## Gallus gallus S100A10 (Protein S100-A10) [P27003]

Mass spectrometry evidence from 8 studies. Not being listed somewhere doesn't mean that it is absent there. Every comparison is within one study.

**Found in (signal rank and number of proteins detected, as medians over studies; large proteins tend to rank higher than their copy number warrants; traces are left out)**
DF-1 cells (Gallus gallus with Infectious bursal disease virus): rank 410 of 2900 (1 study)
liver: rank 620 of 5300 (1 study)
DF-1 cells: rank 640 of 2800 (1 study)
breast muscle: rank 520 of 1300 (1 study)
egg tooth: rank 650 of 1400 (1 study)
bursa of Fabricius (Gallus gallus with Reticuloendotheliosis virus): rank 3000 of 5600 (1 study)
brain: rank 3400 of 6300 (1 study)

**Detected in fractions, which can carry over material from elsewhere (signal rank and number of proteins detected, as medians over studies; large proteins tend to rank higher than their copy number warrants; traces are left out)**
pectoralis major muscle, sarcoplasmic reticulum: rank 110 of 1700 (1 study)

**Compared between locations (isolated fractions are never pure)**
migrasomes (collagen) vs cell body [Gallus gallus embryo cells]: 2x higher (n=3)